## Mouse liver after lipid nanoparticles carrying Hprt1 siRNA, wild-type background

Wild-type mice received lipid nanoparticles loaded with a Dicer-substrate siRNA against Hprt1, a housekeeping gene commonly used as a model silencing target. Their perfused livers were compared with livers from untreated wild-type mice. Lipid nanoparticles mainly accumulate in the liver and can activate innate immune sensing of the nucleic acid and lipid components.

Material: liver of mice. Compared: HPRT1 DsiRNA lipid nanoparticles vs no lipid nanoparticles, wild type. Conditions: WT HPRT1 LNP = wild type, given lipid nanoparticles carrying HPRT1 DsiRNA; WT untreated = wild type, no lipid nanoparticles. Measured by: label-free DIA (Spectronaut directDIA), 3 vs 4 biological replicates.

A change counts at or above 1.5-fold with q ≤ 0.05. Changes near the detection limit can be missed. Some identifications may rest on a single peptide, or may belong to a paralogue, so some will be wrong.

Of 2914 proteins compared, 127 were higher and 107 lower in “WT HPRT1 LNP” than in “WT untreated”.

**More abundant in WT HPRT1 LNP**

| gene name | description | fold change | replicates agreeing | q |
| --- | --- | --- | --- | --- |
| Ifit1 | Antiviral innate immune response effector IFIT1 | 48-fold | 3/3 | 2e-06 |
| Isg15 | Ubiquitin-like protein ISG15 | 22-fold | 3/3 | 7e-06 |
| Ifit3 | Interferon-induced protein with tetratricopeptide repeats 3 | 15-fold | 3/3 | 0.0007 |
| Dhx58 | ATP-dependent RNA helicase DHX58 | 12-fold | 3/3 | 0.0004 |
| Cmpk2 | UMP-CMP kinase 2, mitochondrial | 11-fold | 3/3 | 0.0007 |
| Hp | Haptoglobin | 8.7-fold | 3/3 | 9e-05 |
| Oasl1 | 2'-5'-oligoadenylate synthase-like protein 1 | 8.2-fold | 3/3 | 0.0004 |
| Stat1 | Signal transducer and activator of transcription 1 | 7.7-fold | 3/3 | 5e-05 |
| Bst2 | Bone marrow stromal antigen 2 | 7.6-fold | 3/3 | 0.006 |
| Vash1 | Tubulinyl-Tyr carboxypeptidase 1 | 7-fold | 3/3 | 0.005 |
| Lcn2 | Neutrophil gelatinase-associated lipocalin | 6.2-fold | 3/3 | 0.01 |
| Gbp2 | Guanylate-binding protein 2 | 6.2-fold | 3/3 | 0.002 |
| Klhdc4 | Kelch domain-containing protein 4 | 5.6-fold | 3/3 | 0.02 |
| Orm2 | Alpha-1-acid glycoprotein 2 | 5.4-fold | 3/3 | 0.02 |
| Gbp3 | Guanylate-binding protein 3 | 5.4-fold | 3/3 | 0.003 |
| Rnf213 | E3 ubiquitin-protein ligase RNF213 | 5.1-fold | 3/3 | 0.0004 |
| Ifih1 | Interferon-induced helicase C domain-containing protein 1 | 5.1-fold | 3/3 | 0.001 |
| Apcs | Serum amyloid P-component | 4.9-fold | 3/3 | 0.009 |
| Ube2l6 | Ubiquitin/ISG15-conjugating enzyme E2 L6 | 4.8-fold | 3/3 | 0.01 |
| Eif2ak2 | Interferon-induced, double-stranded RNA-activated protein kinase | 4.8-fold | 3/3 | 0.009 |
| Slc44a1 | Choline transporter-like protein 1 | 4.7-fold | 3/3 | 0.04 |
| Cyp2d9 | Cytochrome P450 2D9 | 4.4-fold | 3/3 | 0.004 |
| Eif1a | Eukaryotic translation initiation factor 1A | 4.4-fold | 3/3 | 0.02 |
| Hpx | Hemopexin | 4.2-fold | 3/3 | 0.005 |
| Tor1aip1 | Torsin-1A-interacting protein 1 | 4-fold | 3/3 | 0.02 |
| Ly6e | Lymphocyte antigen 6E | 3.8-fold | 3/3 | 0.02 |
| Tgtp2/Tgtp1 | T-cell-specific guanine nucleotide triphosphate-binding protein 2 | 3.7-fold | 3/3 | 0.01 |
| Nt5c3a | Cytosolic 5'-nucleotidase 3A | 3.6-fold | 3/3 | 0.003 |
| Lgals3bp | Galectin-3-binding protein | 3.5-fold | 3/3 | 0.0009 |
| Tap2 | Antigen peptide transporter 2 | 3.5-fold | 3/3 | 0.003 |
| Irgm1 | Immunity-related GTPase family M protein 1 | 3.5-fold | 3/3 | 0.0003 |
| Serping1 | Plasma protease C1 inhibitor | 3.5-fold | 3/3 | 0.01 |
| Upp1 | Uridine phosphorylase 1 | 3.4-fold | 3/3 | 0.03 |
| Orm1 | Alpha-1-acid glycoprotein 1 | 3.3-fold | 3/3 | 0.009 |
| Iigp1 | Interferon-inducible GTPase 1 | 3.3-fold | 3/3 | 0.0007 |
| Ahsa2 | Activator of 90 kDa heat shock protein ATPase homolog 2 | 3.3-fold | 3/3 | 0.01 |
| Cd302 | CD302 antigen | 3.2-fold | 3/3 | 0.006 |
| Fabp5 | Fatty acid-binding protein 5 | 3.2-fold | 3/3 | 0.02 |
| Plscr1 | Phospholipid scramblase 1 | 3-fold | 3/3 | 0.01 |
| Nnmt | Nicotinamide N-methyltransferase | 3-fold | 3/3 | 0.006 |
| Tapbp | Tapasin | 3-fold | 3/3 | 0.003 |
| Rigi | Antiviral innate immune response receptor RIG-I | 3-fold | 3/3 | 0.0007 |
| Washc2 | WASH complex subunit 2 | 2.9-fold | 3/3 | 0.03 |
| Serpina3n | Serine protease inhibitor A3N | 2.9-fold | 3/3 | 0.005 |
| Coq4 | Ubiquinone biosynthesis protein COQ4 homolog, mitochondrial | 2.8-fold | 3/3 | 0.03 |
| Serpina3k | Serine protease inhibitor A3K | 2.8-fold | 3/3 | 0.03 |
| H2-D1 | H-2 class I histocompatibility antigen, D-B alpha chain | 2.8-fold | 3/3 | 0.001 |
| Tap1 | Antigen peptide transporter 1 | 2.8-fold | 3/3 | 0.003 |
| Egfr | Epidermal growth factor receptor | 2.7-fold | 3/3 | 0.03 |
| Hao1 | 2-Hydroxyacid oxidase 1 | 2.7-fold | 3/3 | 0.005 |
| Golph3 | Golgi phosphoprotein 3 | 2.7-fold | 3/3 | 0.01 |
| Itih4 | Inter alpha-trypsin inhibitor, heavy chain 4 | 2.6-fold | 3/3 | 0.003 |
| Serpina3m | Serine protease inhibitor A3M | 2.5-fold | 3/3 | 0.05 |
| Steap4 | Metalloreductase STEAP4 | 2.5-fold | 3/3 | 0.001 |
| Ehd4 | EH domain-containing protein 4 | 2.4-fold | 3/3 | 0.03 |
| Cp | Ceruloplasmin | 2.4-fold | 3/3 | 0.03 |
| Lcat | Phosphatidylcholine-sterol acyltransferase | 2.4-fold | 3/3 | 0.03 |
| Atxn2l | Ataxin-2-like protein | 2.3-fold | 3/3 | 0.04 |
| Fkbp5 | Peptidyl-prolyl cis-trans isomerase FKBP5 | 2.3-fold | 3/3 | 0.02 |
| Parp12 | Protein mono-ADP-ribosyltransferase PARP12 | 2.2-fold | 3/3 | 0.01 |
| Amfr | E3 ubiquitin-protein ligase AMFR | 2.2-fold | 3/3 | 0.004 |
| Cfb | Complement factor B | 2.2-fold | 3/3 | 0.03 |
| Dtx3l | E3 ubiquitin-protein ligase DTX3L | 2.2-fold | 3/3 | 0.03 |
| C4b | Complement C4-B | 2.1-fold | 3/3 | 0.003 |
| Fgb | Fibrinogen beta chain | 2.1-fold | 3/3 | 0.003 |
| Hbb-y | Hemoglobin subunit epsilon-Y2 | 2.1-fold | 3/3 | 0.01 |
| Nudt7 | Peroxisomal coenzyme A diphosphatase NUDT7 | 2.1-fold | 3/3 | 0.01 |
| Mbl2 | Mannose-binding protein C | 2.1-fold | 3/3 | 0.004 |
| Hspa13 | Heat shock 70 kDa protein 13 | 2.1-fold | 3/3 | 0.04 |
| Stat2 | Signal transducer and activator of transcription 2 | 2.1-fold | 3/3 | 0.02 |
| Pnpt1 | Polyribonucleotide nucleotidyltransferase 1, mitochondrial | 2.1-fold | 3/3 | 0.004 |
| Hsph1 | Heat shock protein 105 kDa | 2-fold | 3/3 | 0.01 |
| Acnat1 | Acyl-coenzyme A amino acid N-acyltransferase 1 | 2-fold | 3/3 | 0.05 |
| F11 | Coagulation factor XI | 2-fold | 3/3 | 0.04 |
| Psmb10 | Proteasome subunit beta type-10 | 2-fold | 3/3 | 0.03 |
| Ces3a | Carboxylesterase 3A | 2-fold | 3/3 | 0.003 |
| Mocos | Molybdenum cofactor sulfurase | 2-fold | 3/3 | 0.009 |
| Pdxdc1 | Pyridoxal-dependent decarboxylase domain-containing protein 1 | 2-fold | 3/3 | 0.004 |
| Psmb9 | Proteasome subunit beta type-9 | 2-fold | 3/3 | 0.01 |
| Abcf2 | ATP-binding cassette sub-family F member 2 | 2-fold | 3/3 | 0.05 |
| Parp9 | Protein mono-ADP-ribosyltransferase PARP9 | 2-fold | 3/3 | 0.003 |
| Serpinh1 | Serpin H1 | 2-fold | 3/3 | 0.03 |
| Ece1 | Endothelin-converting enzyme 1 | 1.9-fold | 3/3 | 0.02 |
| Snap47 | Synaptosomal-associated protein 47 | 1.9-fold | 3/3 | 0.02 |
| Stat3 | Signal transducer and activator of transcription 3 | 1.9-fold | 3/3 | 0.01 |
| Fga | Fibrinogen alpha chain | 1.9-fold | 3/3 | 0.009 |
| Fabp2 | Fatty acid-binding protein, intestinal | 1.9-fold | 3/3 | 0.003 |
| Acnat2 | Acyl-coenzyme A amino acid N-acyltransferase 2 | 1.9-fold | 3/3 | 0.003 |
| C5 | Complement C5 | 1.9-fold | 3/3 | 0.05 |
| Fabp4 | Fatty acid-binding protein, adipocyte | 1.9-fold | 3/3 | 0.02 |
| Dcakd | Dephospho-CoA kinase domain-containing protein | 1.9-fold | 3/3 | 0.03 |
| Nmi | N-myc-interactor | 1.9-fold | 3/3 | 0.02 |
| H2-K1 | H-2 class I histocompatibility antigen, K-B alpha chain | 1.9-fold | 3/3 | 0.007 |
| Vtn | Vitronectin | 1.8-fold | 3/3 | 0.01 |
| Pfkfb1 | 6-phosphofructo-2-kinase/fructose-2,6-bisphosphatase 1 | 1.8-fold | 3/3 | 0.01 |
| Tm9sf1 | Transmembrane 9 superfamily member 1 | 1.8-fold | 3/3 | 0.03 |
| Lgals8 | Galectin-8 | 1.8-fold | 3/3 | 0.03 |
| Xdh | Xanthine dehydrogenase/oxidase | 1.8-fold | 3/3 | 0.003 |
| Apoa4 | Apolipoprotein A-IV | 1.8-fold | 3/3 | 0.02 |
| Samhd1 | Deoxynucleoside triphosphate triphosphohydrolase SAMHD1 | 1.8-fold | 3/3 | 0.003 |
| Slco1a1 | Solute carrier organic anion transporter family member 1A1 | 1.8-fold | 3/3 | 0.03 |
| Mgat1 | Alpha-1,3-mannosyl-glycoprotein 2-beta-N-acetylglucosaminyltransferase | 1.7-fold | 3/3 | 0.04 |
| Ces3b | Carboxylesterase 3B | 1.7-fold | 3/3 | 0.02 |
| Pgm3 | Phosphoacetylglucosamine mutase | 1.7-fold | 3/3 | 0.007 |
| Fgg | Fibrinogen gamma chain | 1.7-fold | 3/3 | 0.005 |
| Hsd3b3 | 3 beta-hydroxysteroid dehydrogenase/Delta 5-->4-isomerase type 3 | 1.7-fold | 3/3 | 0.009 |
| Scamp3 | Secretory carrier-associated membrane protein 3 | 1.7-fold | 3/3 | 0.02 |
| G3bp2 | Ras GTPase-activating protein-binding protein 2 | 1.7-fold | 3/3 | 0.04 |
| Kpna6 | Importin subunit alpha-7 | 1.6-fold | 3/3 | 0.05 |
| Inpp1 | Inositol polyphosphate 1-phosphatase | 1.6-fold | 3/3 | 0.04 |
| Gsdmd | Gasdermin-D | 1.6-fold | 3/3 | 0.01 |
| Fbxo6 | F-box only protein 6 | 1.6-fold | 3/3 | 0.02 |
| Tspan31 | Tetraspanin-31 | 1.6-fold | 3/3 | 0.03 |
| Brcc3 | Lys-63-specific deubiquitinase BRCC36 | 1.6-fold | 3/3 | 0.009 |
| Hyou1 | Hypoxia up-regulated protein 1 | 1.6-fold | 3/3 | 0.02 |
| Dnajb11 | DnaJ homolog subfamily B member 11 | 1.6-fold | 3/3 | 0.02 |
| Man2a1 | Alpha-mannosidase 2 | 1.6-fold | 3/3 | 0.02 |
| Myo6 | Unconventional myosin-VI | 1.5-fold | 3/3 | 0.03 |
| Qars1 | Glutamine--tRNA ligase | 1.5-fold | 3/3 | 0.01 |
| Comt | Catechol O-methyltransferase | 1.5-fold | 3/3 | 0.008 |
| Vwa5a | von Willebrand factor A domain-containing protein 5A | 1.5-fold | 3/3 | 0.01 |
| Scfd1 | Sec1 family domain-containing protein 1 | 1.5-fold | 3/3 | 0.03 |
| Flna | Filamin-A | 1.5-fold | 3/3 | 0.05 |
| Hsd17b2 | Estradiol 17-beta-dehydrogenase 2 | 1.5-fold | 3/3 | 0.03 |
| Map2k1 | Dual specificity mitogen-activated protein kinase kinase 1 | 1.5-fold | 3/3 | 0.03 |

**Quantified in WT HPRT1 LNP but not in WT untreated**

| gene | name | replicates detected |
| --- | --- | --- |
| Rsad2 | S-adenosylmethionine-dependent nucleotide dehydratase RSAD2 | 3/3 |
| Lgals3 | Galectin-3 | 3/3 |

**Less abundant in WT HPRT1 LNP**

| gene | description | fold change | replicates agreeing | q |
| --- | --- | --- | --- | --- |
| Plpp1 | Phospholipid phosphatase 1 | 13-fold | 2/2 | 0.01 |
| Ebpl | Emopamil-binding protein-like | 5.9-fold | 2/2 | 0.03 |
| Gsta2 | Glutathione S-transferase A2 | 5.9-fold | 3/3 | 0.0007 |
| Sult2a1 | Sulfotransferase 2A1 | 5.5-fold | 3/3 | 0.002 |
| Cyp2a5 | Cytochrome P450 2A5 | 4.5-fold | 3/3 | 0.003 |
| Cyp3a25 | Cytochrome P450 3A25 | 4.3-fold | 3/3 | 0.001 |
| Fdft1 | Squalene synthase | 4.1-fold | 3/3 | 0.007 |
| Cyp2b19 | Cytochrome P450 2B19 | 3.5-fold | 3/3 | 0.02 |
| Slco1a4 | Solute carrier organic anion transporter family member 1A4 | 3.4-fold | 2/2 | 0.03 |
| Mrpl21 | Large ribosomal subunit protein bL21m | 3.4-fold | 3/3 | 0.01 |
| Cyp2b10 | Cytochrome P450 2B10 | 3.3-fold | 3/3 | 0.01 |
| Serpinb1a | Leukocyte elastase inhibitor A | 3.1-fold | 3/3 | 0.006 |
| Fam210a | Protein FAM210A | 3.1-fold | 2/2 | 0.02 |
| Ces1e | Carboxylesterase 1E | 3-fold | 3/3 | 0.003 |
| Cept1 | Choline/ethanolaminephosphotransferase 1 | 2.9-fold | 3/3 | 0.02 |
| Upb1 | Beta-ureidopropionase | 2.8-fold | 3/3 | 0.002 |
| Cyp2b9 | Cytochrome P450 2B9 | 2.6-fold | 3/3 | 0.003 |
| Cyp2a4 | Cytochrome P450 2A4 | 2.6-fold | 3/3 | 0.003 |
| Igkc | Immunoglobulin kappa constant | 2.5-fold | 3/3 | 0.02 |
| Ca14 | Carbonic anhydrase 14 | 2.5-fold | 3/3 | 0.02 |
| Cyp4a10 | Cytochrome P450 4A10 | 2.5-fold | 3/3 | 0.004 |
| Slc16a7 | Monocarboxylate transporter 2 | 2.4-fold | 3/3 | 0.04 |
| Pdk2 | [Pyruvate dehydrogenase (acetyl-transferring)] kinase isozyme 2, mitochondrial | 2.4-fold | 3/3 | 0.01 |
| Cyp3a11 | Cytochrome P450 3A11 | 2.4-fold | 3/3 | 0.003 |
| Acaa1b | 3-ketoacyl-CoA thiolase B, peroxisomal | 2.4-fold | 3/3 | 0.03 |
| Adss1 | Adenylosuccinate synthetase isozyme 1 | 2.3-fold | 3/3 | 0.003 |
| Arl3 | ADP-ribosylation factor-like protein 3 | 2.3-fold | 3/3 | 0.02 |
| Cyp2e1 | Cytochrome P450 2E1 | 2.3-fold | 3/3 | 0.002 |
| Hsd17b13 | 17-beta-hydroxysteroid dehydrogenase 13 | 2.3-fold | 3/3 | 0.01 |
| Msmo1 | Methylsterol monooxygenase 1 | 2.2-fold | 3/3 | 0.05 |
| Cyp2c37 | Cytochrome P450 2C37 | 2.2-fold | 3/3 | 0.005 |
| Cryl1 | Lambda-crystallin homolog | 2.2-fold | 3/3 | 0.002 |
| Gsta4 | Glutathione S-transferase A4 | 2.2-fold | 3/3 | 0.001 |
| Hibadh | 3-hydroxyisobutyrate dehydrogenase, mitochondrial | 2.2-fold | 3/3 | 0.02 |
| Gstm1 | Glutathione S-transferase Mu 1 | 2.1-fold | 3/3 | 0.03 |
| Aqp9 | Aquaporin-9 | 2.1-fold | 3/3 | 0.01 |
| Cth | Cystathionine gamma-lyase | 2.1-fold | 3/3 | 0.002 |
| Slc38a4 | Sodium-coupled neutral amino acid transporter 4 | 2.1-fold | 3/3 | 0.01 |
| Gna13 | Guanine nucleotide-binding protein subunit alpha-13 | 2.1-fold | 2/2 | 0.04 |
| Idi1 | Isopentenyl-diphosphate Delta-isomerase 1 | 2.1-fold | 3/3 | 0.005 |
| Abcb11 | Bile salt export pump | 2.1-fold | 3/3 | 0.009 |
| Cyp1a2 | Cytochrome P450 1A2 | 2.1-fold | 3/3 | 0.005 |
| Ptp4a1 | Protein tyrosine phosphatase type IVA 1 | 2.1-fold | 3/3 | 0.02 |
| Gstt2 | Glutathione S-transferase theta-2 | 2.1-fold | 3/3 | 0.005 |
| Ctsd | Cathepsin D | 2-fold | 3/3 | 0.03 |
| Ces1f | Carboxylesterase 1F | 2-fold | 3/3 | 0.003 |
| Hsd17b11 | Estradiol 17-beta-dehydrogenase 11 | 2-fold | 3/3 | 0.01 |
| Hmgcs1 | Hydroxymethylglutaryl-CoA synthase, cytoplasmic | 2-fold | 3/3 | 0.02 |
| Dhcr24 | Delta(24)-sterol reductase | 2-fold | 3/3 | 0.002 |
| Slc2a2 | Solute carrier family 2, facilitated glucose transporter member 2 | 2-fold | 3/3 | 0.01 |
| Ces1d | Carboxylesterase 1D | 2-fold | 3/3 | 0.003 |
| Carhsp1 | Calcium-regulated heat stable protein 1 | 2-fold | 3/3 | 0.03 |
| Acot3 | Acyl-coenzyme A thioesterase 3 | 2-fold | 3/3 | 0.005 |
| Nqo1 | NAD(P)H dehydrogenase [quinone] 1 | 2-fold | 3/3 | 0.004 |
| Gstm3 | Glutathione S-transferase Mu 3 | 1.9-fold | 3/3 | 0.0009 |
| Oat | Ornithine aminotransferase, mitochondrial | 1.9-fold | 3/3 | 0.03 |
| Ces1 | Liver carboxylesterase 1 | 1.9-fold | 3/3 | 0.004 |
| Gls2 | Glutaminase liver isoform, mitochondrial | 1.9-fold | 3/3 | 0.003 |
| Mgst3 | Glutathione S-transferase 3, mitochondrial | 1.9-fold | 3/3 | 0.02 |
| Rdh16 | Retinol dehydrogenase 16 | 1.9-fold | 3/3 | 0.01 |
| Abcc2 | ATP-binding cassette sub-family C member 2 | 1.9-fold | 3/3 | 0.03 |
| Ces2a | Pyrethroid hydrolase Ces2a | 1.9-fold | 3/3 | 0.01 |
| Slc6a13 | Sodium- and chloride-dependent GABA transporter 2 | 1.8-fold | 3/3 | 0.01 |
| Hsd17b6 | 17-beta-hydroxysteroid dehydrogenase type 6 | 1.8-fold | 3/3 | 0.01 |
| Ddah1 | N(G),N(G)-dimethylarginine dimethylaminohydrolase 1 | 1.8-fold | 3/3 | 0.004 |
| Ighg2b | Immunoglobulin heavy constant gamma 2B | 1.8-fold | 3/3 | 0.03 |
| Lgsn | Lengsin | 1.8-fold | 3/3 | 0.03 |
| Ugdh | UDP-glucose 6-dehydrogenase | 1.8-fold | 3/3 | 0.003 |
| Gnmt | Glycine N-methyltransferase | 1.8-fold | 3/3 | 0.02 |
| Crat | Carnitine O-acetyltransferase | 1.8-fold | 3/3 | 0.02 |
| Hccs | Holocytochrome c-type synthase | 1.8-fold | 2/2 | 0.01 |
| Lss | Lanosterol synthase | 1.8-fold | 3/3 | 0.02 |
| Ugt1a9 | UDP-glucuronosyltransferase 1A9 | 1.7-fold | 3/3 | 0.007 |
| Slc22a27 | Solute carrier family 22 member 27 | 1.7-fold | 3/3 | 0.01 |
| Ca3 | Carbonic anhydrase 3 | 1.7-fold | 3/3 | 0.007 |
| Hal | Histidine ammonia-lyase | 1.7-fold | 3/3 | 0.002 |
| Gch1 | GTP cyclohydrolase 1 | 1.7-fold | 3/3 | 0.03 |
| Aldh3a2 | Aldehyde dehydrogenase family 3 member A2 | 1.7-fold | 3/3 | 0.01 |
| Creg1 | Protein CREG1 | 1.7-fold | 3/3 | 0.01 |
| Retsat | All-trans-retinol 13,14-reductase | 1.7-fold | 3/3 | 0.03 |
| Cd36 | Platelet glycoprotein 4 | 1.7-fold | 3/3 | 0.02 |
| Aass | Alpha-aminoadipic semialdehyde synthase, mitochondrial | 1.7-fold | 3/3 | 0.01 |
| Chdh | Choline dehydrogenase, mitochondrial | 1.7-fold | 3/3 | 0.007 |
| Dpyd | Dihydropyrimidine dehydrogenase [NADP(+)] | 1.7-fold | 3/3 | 0.006 |
| Acss2 | Acetyl-coenzyme A synthetase, cytoplasmic | 1.6-fold | 3/3 | 0.02 |
| Ak4 | Adenylate kinase 4, mitochondrial | 1.6-fold | 3/3 | 0.01 |
| Soat2 | Sterol O-acyltransferase 2 | 1.6-fold | 3/3 | 0.01 |
| Scpep1 | Retinoid-inducible serine carboxypeptidase | 1.6-fold | 3/3 | 0.03 |
| Prodh2 | Hydroxyproline dehydrogenase | 1.6-fold | 3/3 | 0.04 |
| Idh2 | Isocitrate dehydrogenase [NADP], mitochondrial | 1.6-fold | 3/3 | 0.004 |
| Rac2 | Ras-related C3 botulinum toxin substrate 2 | 1.6-fold | 2/2 | 0.05 |
| Gpx4 | Phospholipid hydroperoxide glutathione peroxidase GPX4 | 1.6-fold | 3/3 | 0.03 |
| Rdh10 | Retinol dehydrogenase 10 | 1.6-fold | 3/3 | 0.03 |
| Ephx1 | Epoxide hydrolase 1 | 1.6-fold | 3/3 | 0.04 |
| Casp6 | Caspase-6 | 1.6-fold | 3/3 | 0.01 |
| Gstm2 | Glutathione S-transferase Mu 2 | 1.6-fold | 3/3 | 0.02 |
| Amdhd1 | Probable imidazolonepropionase | 1.5-fold | 3/3 | 0.03 |
| Slc25a16 | Solute carrier family 25 member 16 | 1.5-fold | 3/3 | 0.04 |
| Pbld2 | Phenazine biosynthesis-like domain-containing protein 2 | 1.5-fold | 3/3 | 0.005 |
| Fmo3 | Flavin-containing monooxygenase 3 | 1.5-fold | 3/3 | 0.04 |
| Slco1b2 | Solute carrier organic anion transporter family member 1B2 | 1.5-fold | 3/3 | 0.02 |
| Entpd5 | Ectonucleoside triphosphate diphosphohydrolase 5 | 1.5-fold | 3/3 | 0.02 |
| Gnpda1 | Glucosamine-6-phosphate deaminase 1 | 1.5-fold | 3/3 | 0.01 |
| Gsta3 | Glutathione S-transferase A3 | 1.5-fold | 3/3 | 0.04 |
| Macrod1 | ADP-ribose glycohydrolase MACROD1 | 1.5-fold | 3/3 | 0.01 |
| Pctp | Phosphatidylcholine transfer protein | 1.5-fold | 3/3 | 0.03 |
| Ass1 | Argininosuccinate synthase | 1.5-fold | 3/3 | 0.02 |

Interferon-stimulated proteins dominate the increases, including Ifit1, Isg15, Ifit3, the RNA sensors Dhx58 and Ifih1, Oasl1, Stat1 and Rsad2. Acute-phase proteins such as haptoglobin, Orm2, Lcn2 and serum amyloid P also rise. Many cytochrome P450s fall, including Cyp2a5, Cyp3a25, Cyp2b10 and Cyp2e1, along with the bile salt pump Abcb11, consistent with inflammation suppressing hepatocyte drug and bile metabolism.